== Gallus gallus RPS2 (Small ribosomal subunit protein uS5) ==

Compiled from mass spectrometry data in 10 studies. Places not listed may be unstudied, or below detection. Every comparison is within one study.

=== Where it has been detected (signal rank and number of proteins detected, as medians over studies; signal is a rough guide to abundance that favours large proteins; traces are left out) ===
* midbrain — rank 89 of 5800 (1 study)
* chondrogenic micromass culture — rank 98 of 5900 (1 study)
* DT40 cells — rank 93 of 5100 (2 studies, 57 to 130)
* bursa of Fabricius (Gallus gallus with Reticuloendotheliosis virus) — rank 150 of 5600 (1 study)
* brain — rank 180 of 6300 (1 study)
* embryonic fibroblasts — rank 160 of 2300 (1 study)
* liver — rank 240 of 3300 (2 studies, 210 to 270)
* breast muscle — rank 480 of 1300 (1 study)
* skeletal muscle — rank 480 of 1000 (1 study)

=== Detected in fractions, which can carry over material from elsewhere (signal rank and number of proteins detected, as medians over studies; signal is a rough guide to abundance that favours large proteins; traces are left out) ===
* DT40 cells, chromatin — rank 440 of 4200 (1 study)